## Fission yeast proteome after 4 h of thiamine-induced slp1 repression compared with cells before treatment (rows 1–190 of 381)

Fission yeast carrying the Cdc20 homolog slp1 under the thiamine-repressible p41-nmt1 promoter were sampled before treatment and after 4 h in 15 µM thiamine. Depleting Slp1 prevents APC/C activation, so cells arrest in metaphase with undegraded cyclin B. During this kind of arrest many cells eventually septate anyway. Thiamine also represses native thiamine-regulated genes independently of the arrest.

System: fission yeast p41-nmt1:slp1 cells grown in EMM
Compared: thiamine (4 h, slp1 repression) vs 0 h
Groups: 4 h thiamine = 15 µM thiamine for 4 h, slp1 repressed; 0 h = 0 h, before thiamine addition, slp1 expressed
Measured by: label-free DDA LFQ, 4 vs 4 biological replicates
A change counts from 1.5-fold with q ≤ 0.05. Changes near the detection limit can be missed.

Of 2154 proteins compared, 249 were higher and 132 lower in “4 h thiamine” than in “0 h”.

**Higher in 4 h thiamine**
exg1 (Glucan 1,3-beta-glucosidase 1): 45x, 4/4 agree
SPAPB1E7.04c (Chitinase-like protein PB1E7.04c): 12x, 4/4 agree
clp1 (Tyrosine-protein phosphatase CDC14 homolog): 8.4x, 2/2 agree
gas5 (1,3-beta-glucanosyltransferase gas5): 7.7x, 4/4 agree
yox1 (MBF complex negative regulatory component yox1): 7.6x, 4/4 agree
SPBC4F6.12 (LIM domain-containing protein C4F6.12): 6.8x, 4/4 agree
gal1 (Galactokinase): 6.1x, 4/4 agree
SPAC1071.09c (Uncharacterized J domain-containing protein SPAC1071.09c): 5.6x, 4/4 agree
msh6 (DNA mismatch repair protein msh6): 4.6x, 4/4 agree
aah1 (Alpha-amylase 1): 4.5x, 4/4 agree
ecm33 (Cell wall protein ecm33): 4.4x, 4/4 agree
cdc22 (Ribonucleoside-diphosphate reductase large chain): 4.4x, 4/4 agree
oct1 (Mitochondrial intermediate peptidase): 4.1x, 4/4 agree
SPBP23A10.11c (Probable circularly permuted 1,3-beta-glucanase P23A10.11c YJL171C): 4x, 4/4 agree
psm3 (Structural maintenance of chromosomes protein 3): 4x, 4/4 agree
cdc13 (G2/mitotic-specific cyclin cdc13): 4x, 4/4 agree
cwf2 (Pre-mRNA-splicing factor cwf2): 3.6x, 4/4 agree
mei2 (Meiosis protein mei2): 3.6x, 4/4 agree
cut1 (Separin): 3.5x, 2/2 agree
klp8 (Kinesin-like protein 8): 3.4x, 4/4 agree
cdc15 (Cell division control protein 15): 3.3x, 4/4 agree
lsd90 (Protein lsd90): 3.2x, 4/4 agree
spm1 (Mitogen-activated protein kinase spm1): 3.1x, 4/4 agree
bet1 (Protein transport protein bet1): 3x, 4/4 agree
gas1 (1,3-beta-glucanosyltransferase gas1): 3x, 4/4 agree
ssb1 (Replication factor A protein 1): 3x, 4/4 agree
eng1 (Primary septum glucan endo-1,3-beta-D-glucosidase): 3x, 4/4 agree
SPBC32F12.10 (Phosphoglucomutase): 2.9x, 4/4 agree
isp6 (Sexual differentiation process putative subtilase-type proteinase isp6): 2.9x, 4/4 agree
fyu1 (Probable UTP--glucose-1-phosphate uridylyltransferase): 2.9x, 4/4 agree
gpd3 (Glyceraldehyde-3-phosphate dehydrogenase 2): 2.9x, 4/4 agree
ppk14 (Serine/threonine-protein kinase ppk14): 2.9x, 4/4 agree
SPBC725.03 (Uncharacterized protein C725.03): 2.8x, 4/4 agree
dnf2 (Phospholipid-transporting ATPase dnf2): 2.8x, 4/4 agree
SPBC713.09 (Uncharacterized protein C713.09): 2.7x, 4/4 agree
imp2 (Septation protein imp2): 2.7x, 4/4 agree
trm10 (tRNA (guanine(9)-N1)-methyltransferase): 2.7x, 4/4 agree
dao1 (D-amino-acid oxidase): 2.6x, 4/4 agree
sid2 (Serine/threonine-protein kinase sid2): 2.5x, 4/4 agree
mcl1 (Minichromosome loss protein 1): 2.5x, 4/4 agree
SPAC17G8.02 (Uncharacterized protein C17G8.02): 2.5x, 4/4 agree
vid27 (Vacuolar import and degradation protein 27): 2.4x, 4/4 agree
ksp1 (Serine/threonine-protein kinase ksp1): 2.4x, 4/4 agree
tpp2 (Tripeptidyl-peptidase 2 homolog): 2.4x, 4/4 agree
vti1 (Vesicle transport v-SNARE protein vti1): 2.4x, 4/4 agree
SPCC338.12 (Uncharacterized protein C338.12): 2.4x, 4/4 agree
hse1 (Class E vacuolar protein-sorting machinery protein hse1): 2.4x, 4/4 agree
mac1 (Membrane-anchored protein 1): 2.4x, 4/4 agree
psy1 (Syntaxin-like protein psy1): 2.4x, 4/4 agree
osh3 (Oxysterol-binding protein homolog C23H4.01c): 2.3x, 4/4 agree
chr4 (Chitin synthase regulatory factor 4): 2.3x, 4/4 agree
coq8 (Atypical kinase COQ8, mitochondrial): 2.3x, 4/4 agree
SPAC2C4.04c (UPF0538 protein C2C4.04c): 2.3x, 4/4 agree
SPAC22F8.05 (Putative alpha,alpha-trehalose-phosphate synthase [UDP-forming] 100 kDa subunit): 2.3x, 4/4 agree
psp3 (Subtilase-type proteinase psp3): 2.2x, 4/4 agree
SPAC4D7.02c (Phosphatidylglycerol phospholipase C): 2.2x, 4/4 agree
yip5 (Protein YIP5): 2.2x, 4/4 agree
SPBC11C11.06c (Uncharacterized protein C11C11.06c): 2.2x, 4/4 agree
csx2 (Protein csx2): 2.1x, 4/4 agree
erg1 (Squalene epoxidase erg1): 2.1x, 4/4 agree
pi053 (Probable transcriptional regulatory protein C8D2.12c): 2.1x, 4/4 agree
csh3 (Protein csh3): 2.1x, 4/4 agree
itr2 (Myo-inositol transporter 2): 2.1x, 4/4 agree
bgs1 (1,3-beta-glucan synthase component bgs1): 2.1x, 4/4 agree
SPAC1B3.06c (Uncharacterized methyltransferase C1B3.06c): 2.1x, 4/4 agree
SPCC1223.01 (E3 ubiquitin-protein ligase hel2): 2.1x, 4/4 agree
ppm1 (Leucine carboxyl methyltransferase 1): 2.1x, 4/4 agree
scw1 (Cell wall integrity protein scw1): 2.1x, 4/4 agree
pdc1 (Enhancer of mRNA-decapping protein 4-like protein pdc1): 2.1x, 4/4 agree
ssa1 (Probable heat shock protein ssa1): 2x, 4/4 agree
SPAC644.05c (Probable deoxyuridine 5'-triphosphate nucleotidohydrolase): 2x, 4/4 agree
cmb1 (Cytosine-containing mismatch-binding protein 1): 2x, 4/4 agree
hem14 (Protoporphyrinogen oxidase): 2x, 4/4 agree
tor2 (Serine/threonine-protein kinase tor2): 2x, 4/4 agree
SPAC328.01c (Uncharacterized protein C328.01c): 2x, 4/4 agree
rpn1302 (Proteasomal ubiquitin receptor ADRM1 homolog rpn1302): 2x, 4/4 agree
mug161 (CWF19-like protein mug161): 2x, 4/4 agree
dsc3 (DSC E3 ubiquitin ligase complex subunit 3): 2x, 2/2 agree
ccr4 (CCR4-Not complex 3'-5'-exoribonuclease subunit Ccr4): 2x, 4/4 agree
SPAC23A1.14c (Uncharacterized trans-sulfuration enzyme C23A1.14c): 2x, 4/4 agree
SPAC1D4.02c (Uncharacterized protein C1D4.02c): 2x, 4/4 agree
cfr1 (Cell fusion protein cfr1): 2x, 4/4 agree
bgs4 (1,3-beta-glucan synthase component bgs4): 2x, 4/4 agree
mug33 (Meiotically up-regulated gene 33 protein): 1.9x, 4/4 agree
SPAC2E11.15 (Uncharacterized protein UNK4,15): 1.9x, 4/4 agree
cip1 (RNA-binding post-transcriptional regulator cip1): 1.9x, 4/4 agree
SPBC17G9.06c (Putative lysine N-acyltransferase C17G9.06c): 1.9x, 4/4 agree
pub1 (E3 ubiquitin-protein ligase pub1): 1.9x, 4/4 agree
SPAC1565.02c (Putative Rho GTPase-activating protein C1565.02c): 1.9x, 4/4 agree
SPCC965.04c (ATP-dependent zinc metalloprotease YME1 homolog): 1.9x, 3/3 agree
ubp6 (Ubiquitin carboxyl-terminal hydrolase 6): 1.9x, 4/4 agree
gid7 (GID complex subunit 7): 1.9x, 4/4 agree
SPBC119.03 (Probable catechol O-methyltransferase 1): 1.9x, 4/4 agree
cut15 (Importin subunit alpha-1): 1.9x, 4/4 agree
hsp3106 (Glutathione-independent glyoxalase DJ-1): 1.9x, 4/4 agree

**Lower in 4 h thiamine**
nmt1 (4-amino-5-hydroxymethyl-2-methylpyrimidine phosphate synthase): 6.1x, 4/4 agree
SPBC8E4.01c (Putative inorganic phosphate transporter C8E4.01c): 6x, 4/4 agree
ubp12 (Probable ubiquitin carboxyl-terminal hydrolase 12): 4.8x, 4/4 agree
SPCC794.03 (Uncharacterized amino-acid permease C794.03): 4x, 4/4 agree
thi9 (Thiamine transporter thi9): 3.8x, 4/4 agree
thi2 (Thiamine thiazole synthase): 3.8x, 4/4 agree
SPBC1105.01 (Uncharacterized protein C1105.01): 3.6x, 4/4 agree
vht1 (Vitamin H transporter 1): 2.9x, 4/4 agree
SPBC530.07c (Uncharacterized protein C530.07c): 2.9x, 4/4 agree
snf21 (Chromatin structure-remodeling complex subunit snf21): 2.8x, 4/4 agree
cox20 (Cytochrome c oxidase assembly protein cox20, mitochondrial): 2.7x, 4/4 agree
cip2 (RNA-binding post-transcriptional regulator cip2): 2.6x, 4/4 agree
pho4 (Thiamine-repressible acid phosphatase pho4): 2.6x, 4/4 agree
ymc1 (Glutamate/glycine mitochondrial carrier ymc1): 2.4x, 4/4 agree
SPBP8B7.18c (Putative hydroxymethylpyrimidine/phosphomethylpyrimidine kinase 2): 2.4x, 4/4 agree
SPBC83.13 (Uncharacterized mitochondrial carrier C83.13): 2.3x, 4/4 agree
ppk3 (Protein kinase domain-containing protein ppk3): 2.3x, 4/4 agree
pho1 (Acid phosphatase): 2.3x, 4/4 agree
spd2 (S-phase delaying protein 2): 2.3x, 4/4 agree
hht1/hht3 (Histone H3.1/H3.2): 2.2x, 4/4 agree
gcv3 (Putative glycine cleavage system H protein, mitochondrial): 2.2x, 3/3 agree
SPAPB1A10.06c (Putative ATP-dependent RNA helicase PB1A10.06c): 2.2x, 2/2 agree
SPCC1672.11c (Probable cation-transporting ATPase C1672.11c): 2.1x, 2/2 agree
SPCC162.02c (Uncharacterized protein C162.02c): 2.1x, 4/4 agree
rpl2502 (Large ribosomal subunit protein uL23B): 2.1x, 4/4 agree
SPBC1604.04 (Uncharacterized mitochondrial carrier C1604.04): 2x, 4/4 agree
thi4 (Probable thiamine biosynthetic bifunctional enzyme): 2x, 4/4 agree
ckb1 (Casein kinase II subunit beta): 2x, 4/4 agree
mrpl40 (Large ribosomal subunit protein uL24m): 2x, 2/2 agree
gas2 (1,3-beta-glucanosyltransferase gas2): 2x, 4/4 agree
nus1 (Dehydrodolichyl diphosphate synthase complex subunit nus1): 2x, 3/3 agree
put4 (Probable proline-specific permease put4): 2x, 3/3 agree
SPCC162.03 (Uncharacterized oxidoreductase C162.03): 2x, 4/4 agree
nup45 (Nucleoporin nup45): 1.9x, 4/4 agree
nup60 (Nucleoporin nup60): 1.9x, 4/4 agree
isp7 (Sexual differentiation process protein isp7): 1.9x, 4/4 agree
coq7 (5-demethoxyubiquinone hydroxylase, mitochondrial): 1.9x, 2/2 agree
nop58 (Nucleolar protein 58): 1.9x, 4/4 agree
sdo1 (Ribosome maturation protein sdo1): 1.9x, 4/4 agree
imp4 (U3 small nucleolar ribonucleoprotein protein imp4): 1.9x, 4/4 agree
lsm7 (LSM complex subunit lsm7): 1.9x, 4/4 agree
SPBC146.08c (S1-like domain-containing protein C146.08c): 1.9x, 4/4 agree
nup184 (Nucleoporin nup184): 1.9x, 4/4 agree
SPCC417.16 (NADH dehydrogenase [ubiquinone] 1 alpha subcomplex subunit 4 homolog): 1.9x, 4/4 agree
hem1 (5-aminolevulinate synthase, mitochondrial): 1.9x, 4/4 agree
npp106 (Nucleoporin npp106): 1.8x, 4/4 agree
SPAC22G7.10 (Pre-mRNA polyadenylation factor fip1): 1.8x, 4/4 agree
cpd1 (tRNA (adenine(58)-N(1))-methyltransferase catalytic subunit trm61): 1.8x, 4/4 agree
SPAC824.09c (Uncharacterized protein C824.09c): 1.8x, 4/4 agree
msa1 (Multicopy suppressor of sporulation protein msa1): 1.8x, 4/4 agree
SPAC4C5.01 (Uncharacterized protein C4C5.01): 1.8x, 4/4 agree
rps1202 (Small ribosomal subunit protein eS12B): 1.8x, 4/4 agree
SPAC869.05c (Probable sulfate permease C869.05c): 1.8x, 4/4 agree
byr3 (Cellular nucleic acid-binding protein homolog): 1.8x, 4/4 agree
utp20 (U3 small nucleolar RNA-associated protein 20): 1.8x, 3/3 agree
spe1 (Ornithine decarboxylase): 1.8x, 4/4 agree
pus1 (tRNA pseudouridine synthase 1): 1.8x, 4/4 agree
SPBC56F2.08c (Pumilio domain-containing protein C56F2.08c): 1.8x, 4/4 agree
SPBC21B10.08c (Uncharacterized protein C21B10.08c): 1.8x, 4/4 agree
SPAC24C9.02c (Putative holocytochrome-c1 synthase): 1.8x, 2/2 agree
nup124 (Nucleoporin nup124): 1.7x, 4/4 agree
plb2 (Probable lysophospholipase 2): 1.7x, 4/4 agree
mtr1 (Ribosome quality control complex subunit 2): 1.7x, 4/4 agree
spp42 (Pre-mRNA-splicing factor spp42): 1.7x, 4/4 agree
oaa1 (Oxaloacetate tautomerase oaa1, mitochondrial): 1.7x, 4/4 agree
SPAC1093.02 (Probable pyridoxamine 5'-phosphate oxidase): 1.7x, 4/4 agree
SPAC11D3.02c (UPF0039 protein C11D3.02c): 1.7x, 4/4 agree
tnr3 (Thiamine pyrophosphokinase): 1.7x, 4/4 agree
SPBC2D10.19c (Uncharacterized protein C2D10.19c): 1.7x, 4/4 agree
ade1 (Bifunctional purine biosynthetic protein ADE1): 1.7x, 4/4 agree
ssr4 (SWI/SNF and RSC complexes subunit ssr4): 1.7x, 4/4 agree
rpp103 (Large ribosomal subunit protein P1C): 1.7x, 4/4 agree
snz1 (Probable pyridoxal 5'-phosphate synthase subunit PDX1): 1.7x, 4/4 agree
rpb8 (DNA-directed RNA polymerases I, II, and III subunit RPABC3): 1.7x, 4/4 agree
hhf1 (Histone H4): 1.7x, 4/4 agree
snu13 (13 kDa ribonucleoprotein-associated protein): 1.7x, 4/4 agree
nsa2 (Ribosome biogenesis protein nsa2): 1.7x, 4/4 agree
ure1 (Urease): 1.7x, 4/4 agree
pmp20 (Peroxisomal membrane associated protein 20): 1.7x, 4/4 agree
hom3 (Aspartokinase): 1.7x, 4/4 agree
SPAC521.03 (NADP-dependent 3-hydroxy acid dehydrogenase): 1.7x, 4/4 agree
wis1 (Protein kinase wis1): 1.7x, 4/4 agree
nup40 (Nucleoporin nup40): 1.7x, 3/3 agree
syj1 (Inositol-1,4,5-trisphosphate 5-phosphatase 1): 1.7x, 2/2 agree
trm732 (tRNA (32-2'-O)-methyltransferase regulator trm732): 1.7x, 2/2 agree
SPAC23H3.15c (Uncharacterized protein C23H3.15c): 1.6x, 4/4 agree
str1 (Siderophore iron transporter 1): 1.6x, 4/4 agree
mri1 (Methylthioribose-1-phosphate isomerase): 1.6x, 4/4 agree
ino80 (Chromatin-remodeling ATPase INO80): 1.6x, 4/4 agree
qcr10 (Cytochrome b-c1 complex subunit 10): 1.6x, 4/4 agree
rrp40 (Exosome complex component rrp40): 1.6x, 4/4 agree
rrt2 (Diphthine methyltransferase): 1.6x, 4/4 agree
SPAC977.12 (Probable L-asparaginase 2): 1.6x, 4/4 agree
SPBC3D6.12 (Uncharacterized WD repeat-containing protein C3D6.12): 1.6x, 4/4 agree
SPBC4F6.14 (Uncharacterized RNA-binding protein C4F6.14): 1.6x, 4/4 agree

Mitotic and cytokinesis proteins accumulate, including cyclin B (cdc13), separase (cut1), the Cdc14-like phosphatase clp1, cdc15 and several septum- and wall-remodelling glucanases such as exg1, gas1, gas5 and eng1. Histone H3 is lower, consistent with cells held in mitosis rather than cycling through S phase. The thiamine biosynthesis and transport proteins nmt1, thi2, thi4 and thi9 drop as a direct effect of the vitamin. The biotin transporter vht1 also falls.